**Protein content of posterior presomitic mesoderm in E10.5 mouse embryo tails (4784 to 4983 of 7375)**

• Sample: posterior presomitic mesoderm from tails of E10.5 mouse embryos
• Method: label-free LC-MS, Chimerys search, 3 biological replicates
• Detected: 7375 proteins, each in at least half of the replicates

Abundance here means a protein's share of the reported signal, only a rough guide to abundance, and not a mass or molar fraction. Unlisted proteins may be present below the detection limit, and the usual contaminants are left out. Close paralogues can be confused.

Gene,Description,Abundance (ppm),Detected in
Sap30l,Histone deacetylase complex subunit SAP30L,6.5,3/3
Surf2,Surfeit locus protein 2,6.5,3/3
Tab2,TGF-beta-activated kinase 1 and MAP3K7-binding protein 2,6.5,3/3
Hikeshi,Protein Hikeshi,6.5,3/3
Dmwd,Dystrophia myotonica WD repeat-containing protein,6.5,3/3
Angel2,Protein angel homolog 2,6.5,3/3
Igsf8,Immunoglobulin superfamily member 8,6.5,3/3
P03987,Ig gamma-3 chain C region,6.5,3/3
Apc,Adenomatosis polyposis coli,6.5,3/3
Lpar1,"Endothelial differentiation, lysophosphatidic acid G-protein-coupled receptor, 2, isoform CRA_b",6.5,3/3
Dll3,Delta-like protein 3,6.5,3/3
Amacr,Alpha-methylacyl-CoA racemase,6.5,3/3
Hmgn3,High mobility group nucleosome-binding domain-containing protein 3,6.5,3/3
Lamtor4,Ragulator complex protein LAMTOR4,6.5,3/3
Rps6ka5,Ribosomal protein S6 kinase alpha-5,6.5,3/3
Mrm3,"rRNA methyltransferase 3, mitochondrial",6.5,3/3
Ubxn6,UBX domain-containing protein 6,6.5,3/3
Romo1,Reactive oxygen species modulator 1,6.5,3/3
Lifr,Leukemia inhibitory factor receptor,6.4,3/3
Tomm5,Mitochondrial import receptor subunit TOM5 homolog,6.4,3/3
Tti2,TELO2-interacting protein 2,6.4,3/3
Rbms2,"RNA-binding motif, single-stranded-interacting protein 2",6.4,3/3
Tmeff1,Tomoregulin-1,6.4,3/3
Nt5dc1,5'-nucleotidase domain-containing protein 1,6.4,3/3
Gps2,G protein pathway suppressor 2,6.4,3/3
Tonsl,Nuclear factor of kappa light polypeptide gene enhancer in B-cells inhibitor-like 2,6.4,3/3
Cers5,Ceramide synthase 5,6.4,3/3
Sar1b,Small COPII coat GTPase SAR1B,6.4,3/3
COX1,Cytochrome c oxidase subunit 1,6.4,3/3
Ldah,Lipid droplet-associated hydrolase,6.4,3/3
Pf4,C-X-C motif chemokine,6.4,3/3
Zfp36l1,Putative uncharacterized protein,6.4,3/3
Slc1a5,Amino acid transporter,6.4,3/3
Brf1,"BRF1 homolog, subunit of RNA polymerase III transcription initiation factor IIIB (S. cerevisiae)",6.4,3/3
Ergic2,Endoplasmic reticulum-Golgi intermediate compartment protein 2,6.4,3/3
Ift80,Intraflagellar transport protein 80 homolog,6.4,3/3
Mcu,"Calcium uniporter protein, mitochondrial",6.4,3/3
Med31,Mediator of RNA polymerase II transcription subunit 31,6.4,3/3
Gemin7,Gem-associated protein 7,6.4,3/3
Acot13,Putative uncharacterized protein,6.4,3/3
B4galnt4,N-acetyl-beta-glucosaminyl-glycoprotein 4-beta-N-acetylgalactosaminyltransferase 1,6.4,3/3
Npc1,NPC intracellular cholesterol transporter 1,6.3,3/3
Elf2,ETS-related transcription factor Elf-2,6.3,3/3
Dsn1,Kinetochore-associated protein DSN1 homolog,6.3,3/3
Gripap1,GRIP1-associated protein 1,6.3,3/3
Zfp358,Zinc finger protein 358,6.3,3/3
Fxn,Frataxin,6.3,3/3
A0A0D5ZY64,IgE L chain kappa,6.3,3/3
Plcg2,"1-phosphatidylinositol 4,5-bisphosphate phosphodiesterase gamma-2",6.3,3/3
Pfkfb3,"6-phosphofructo-2-kinase/fructose-2, 6-biphosphatase 3 splice variant 2",6.3,3/3
Vps13b,Intermembrane lipid transfer protein VPS13B,6.3,3/3
Cnot8,CCR4-NOT transcription complex subunit 8,6.3,3/3
Pld3,5'-3' exonuclease PLD3,6.3,3/3
Chd6,Chromodomain-helicase-DNA-binding protein 6,6.3,3/3
Esyt2,Extended synaptotagmin-2,6.3,3/3
Vps37b,Vacuolar protein sorting-associated protein 37B,6.3,3/3
Ift122,Intraflagellar transport protein 122 homolog,6.3,3/3
Fancd2,Fanconi anemia group D2 protein homolog,6.3,3/3
Sorbs1,Sorbin and SH3 domain-containing protein 1,6.3,3/3
Fbxo10,F-box only protein 10,6.2,3/3
Spindoc,Spindlin interactor and repressor of chromatin-binding protein,6.2,3/3
Fra10ac1,Protein FRA10AC1 homolog,6.2,3/3
Wwp2,E3 ubiquitin-protein ligase,6.2,3/3
L3mbtl2,Lethal(3)malignant brain tumor-like protein 2,6.2,3/3
Zfand1,AN1-type zinc finger protein 1,6.2,3/3
Tyw3,tRNA wybutosine-synthesizing protein 3 homolog,6.2,3/3
Zeb1,Zinc finger E-box binding homeobox 1,6.2,3/3
Amfr,Putative uncharacterized protein,6.2,3/3
Mrps10,"28S ribosomal protein S10, mitochondrial",6.2,3/3
Lnpep,Leucyl-cystinyl aminopeptidase,6.2,3/3
Stx4,Syntaxin-4,6.2,3/3
Alg11,Mannosyltransferase IV(V),6.2,3/3
Fbxo38,F-box only protein 38,6.2,3/3
Odf2,Outer dense fiber protein 2,6.2,3/3
Zfp266,Zinc finger protein 266,6.2,3/3
Bola3,BolA-like protein 3,6.1,3/3
Jam3,Junctional adhesion molecule C,6.1,3/3
Mettl4,N(6)-adenine-specific methyltransferase METTL4,6.1,3/3
Znf143,Zinc finger protein 143,6.1,3/3
Pus7l,Pseudouridylate synthase PUS7L,6.1,3/3
Mastl,Serine/threonine-protein kinase greatwall,6.1,3/3
Casp9,Casp9 protein,6.1,3/3
Hsdl1,Inactive hydroxysteroid dehydrogenase-like protein 1,6.1,3/3
Znf48,Zinc finger protein 48,6.1,3/3
Q9CQ90,Uncharacterized protein C9orf85 homolog,6.1,3/3
Gle1,mRNA export factor GLE1,6.1,3/3
Ice2,Little elongation complex subunit 2,6.1,3/3
Qrsl1,"Glutamyl-tRNA(Gln) amidotransferase subunit A, mitochondrial",6.1,3/3
Fndc3a,Fibronectin type-III domain-containing protein 3A,6.1,3/3
Rhob,Rho-related GTP-binding protein RhoB,6.1,3/3
Bach1,BTB and CNC homology 1,6.1,3/3
Selenot,Thioredoxin reductase-like selenoprotein T,6.1,3/3
Phyhipl,Phytanoyl-CoA hydroxylase-interacting protein-like,6,3/3
Rrn3,RNA polymerase I-specific transcription initiation factor RRN3,6,3/3
Mrpl51,Large ribosomal subunit protein mL51,6,3/3
Snx15,Sorting nexin-15,6,3/3
Igfbp5,"Insulin-like growth factor binding protein 5, isoform CRA_a",6,3/3
Cox7a2l,"Cytochrome c oxidase subunit 7A2-like, mitochondrial",6,3/3
Stab1,Stabilin-1,6,3/3
Llgl2,Lethal(2) giant larvae protein homolog 2,6,3/3
Cep104,Putative uncharacterized protein,6,3/3
Mrpl30,Large ribosomal subunit protein uL30m,6,3/3
Gtf3c6,General transcription factor 3C polypeptide 6,6,3/3
Taf6l,TAF6-like RNA polymerase II p300/CBP-associated factor-associated factor 65 kDa subunit 6L,6,3/3
Glb1,Beta-galactosidase,6,3/3
Trappc2l,Trafficking protein particle complex subunit 2-like protein,6,3/3
Cyhr1,Cysteine and histidine-rich protein 1,6,3/3
Ptpn13,"Protein tyrosine phosphatase, non-receptor type 13",6,3/3
Surf1,SURF1-like protein,5.9,3/3
E2f5,Transcription factor E2F5,5.9,3/3
Ptov1,Prostate tumor-overexpressed gene 1 protein homolog,5.9,3/3
Arl4d,ADP-ribosylation factor-like protein 4D,5.9,3/3
Bag4,BAG family molecular chaperone regulator 4,5.9,3/3
Coprs,Coordinator of PRMT5 and differentiation stimulator,5.9,3/3
Med25,Mediator of RNA polymerase II transcription subunit 25,5.9,3/3
Ttc21b,Tetratricopeptide repeat protein 21B,5.9,3/3
Cdk8,Cyclin-dependent kinase 8,5.9,3/3
Zfyve9,Zinc finger FYVE domain-containing protein,5.9,3/3
Slc39a6,Zinc transporter ZIP6,5.9,3/3
Sdr39u1,Epimerase family protein SDR39U1,5.9,3/3
Q9CWU4,UPF0690 protein C1orf52 homolog,5.9,3/3
Zfp518b,Zinc finger protein 518B,5.9,3/3
Tmem168,Transmembrane protein 168,5.9,3/3
Shroom4,Protein Shroom4,5.9,3/3
Ahsg,Alpha-2-HS-glycoprotein,5.9,2/3
Mrps24,Small ribosomal subunit protein uS3m,5.9,3/3
Knstrn,Small kinetochore-associated protein,5.8,3/3
Trip4,Activating signal cointegrator 1,5.8,3/3
Cacul1,CDK2-associated and cullin domain-containing protein 1,5.8,3/3
Kgd4,Alpha-ketoglutarate dehydrogenase component 4,5.8,3/3
Vhl,Putative uncharacterized protein,5.8,3/3
Supt7l,STAGA complex 65 subunit gamma,5.8,3/3
Golga7,Golgin subfamily A member 7,5.8,3/3
Ankrd49,Ankyrin repeat domain-containing protein 49,5.8,3/3
Selenon,Selenoprotein N,5.8,3/3
Svbp,"Coiled-coil domain containing 23, isoform CRA_c",5.8,3/3
Rbsn,Rabenosyn-5,5.8,3/3
Tmem254,Transmembrane protein 254,5.8,3/3
Mea1,Male-enhanced antigen 1,5.8,3/3
Mettl6,tRNA N(3)-cytidine methyltransferase METTL6,5.8,3/3
Tmem30a,Cell cycle control protein 50A,5.8,3/3
Sh3pxd2a,SH3 and PX domain-containing protein 2A,5.8,3/3
Ankzf1,Ankyrin repeat and zinc finger domain-containing protein 1,5.8,3/3
Clasrp,CLK4-associating serine/arginine rich protein,5.8,3/3
Dhrs13,Dehydrogenase/reductase SDR family member 13,5.8,3/3
Prom1,"Prominin 1, isoform CRA_a",5.8,3/3
Slc35e1,Solute carrier family 35 member E1,5.8,3/3
Lpar6,Lysophosphatidic acid receptor 6,5.8,3/3
Timm29,Mitochondrial import inner membrane translocase subunit Tim29,5.8,3/3
Emilin2,Elastin microfibril interfacer 2,5.8,3/3
Lmf2,Lipase maturation factor 2,5.7,3/3
Sil1,Nucleotide exchange factor SIL1,5.7,3/3
Smarcd3,SWI/SNF-related matrix-associated actin-dependent regulator of chromatin subfamily D member 3,5.7,3/3
Birc5,Baculoviral IAP repeat-containing protein 5,5.7,3/3
Ube2a,Ubiquitin-conjugating enzyme E2 A,5.7,3/3
Zdhhc20,Palmitoyltransferase ZDHHC20,5.7,3/3
Sephs2,"Selenide, water dikinase 2",5.7,3/3
Scnm1,Sodium channel modifier 1,5.7,3/3
Pnpo,Pyridoxine-5'-phosphate oxidase,5.7,3/3
Dxo,"DOM-3 homolog Z (C. elegans), isoform CRA_a",5.7,3/3
Rad51b,DNA repair protein RAD51 homolog 2,5.7,3/3
Tspan14,Tetraspanin-14,5.7,3/3
Znhit3,Zinc finger HIT domain-containing protein 3,5.7,3/3
Vwa8,von Willebrand factor A domain-containing protein 8,5.7,3/3
Msl1,Male-specific lethal 1 homolog,5.7,3/3
Slc20a2,Sodium-dependent phosphate transporter 2,5.7,3/3
Mpc2,Mitochondrial pyruvate carrier 2,5.7,3/3
Ech1,"Delta(3,5)-Delta(2,4)-dienoyl-CoA isomerase, mitochondrial",5.7,3/3
Msantd2,Myb/SANT-like DNA-binding domain-containing protein 2,5.7,3/3
Fah,Fumarylacetoacetase,5.7,3/3
Qsox2,Sulfhydryl oxidase 2,5.7,3/3
Lgalsl,Galectin-related protein,5.7,3/3
Gm20547,Complement C2,5.7,3/3
Kmt2b,Histone-lysine N-methyltransferase,5.7,3/3
Asf1b,Histone chaperone ASF1B,5.7,3/3
Fkbp11,Peptidyl-prolyl cis-trans isomerase FKBP11,5.7,3/3
Otud6b,OTU domain-containing protein 6B,5.6,3/3
Alkbh8,tRNA (carboxymethyluridine(34)-5-O)-methyltransferase ALKBH8,5.6,3/3
Alg5,Putative uncharacterized protein,5.6,3/3
Rasip1,Ras interacting protein 1,5.6,3/3
Hmces,Abasic site processing protein HMCES,5.6,3/3
Tatdn1,Deoxyribonuclease TATDN1,5.6,3/3
Ercc3,General transcription and DNA repair factor IIH helicase/translocase subunit XPB,5.6,3/3
Znf768,Zinc finger protein 768,5.6,3/3
Appbp2,Amyloid protein-binding protein 2,5.6,3/3
Rab22a,Ras-related protein Rab-22A,5.6,3/3
Relch,RIKEN cDNA 2310035C23 gene,5.6,3/3
Sdhaf2,"Succinate dehydrogenase assembly factor 2, mitochondrial",5.6,3/3
Coq9,"Ubiquinone biosynthesis protein COQ9, mitochondrial",5.6,3/3
Rbm38,RNA-binding protein 38,5.6,3/3
Atp11c,Phospholipid-transporting ATPase,5.6,3/3
Rps4l,40S ribosomal protein S4,5.6,3/3
Zfp106,Zinc finger protein 106,5.6,3/3
Tprg1l,Tumor protein p63-regulated gene 1-like protein,5.6,3/3
Katnb1,Katanin p80 WD40 repeat-containing subunit B1,5.6,3/3
Zgpat,Zinc finger CCCH-type with G patch domain-containing protein,5.6,3/3
Chd1l,Chromodomain-helicase-DNA-binding protein 1-like,5.6,3/3
Osbpl3,Oxysterol-binding protein,5.6,3/3
Fam210a,Protein FAM210A,5.6,3/3
Aasdhppt,L-aminoadipate-semialdehyde dehydrogenase-phosphopantetheinyl transferase,5.6,3/3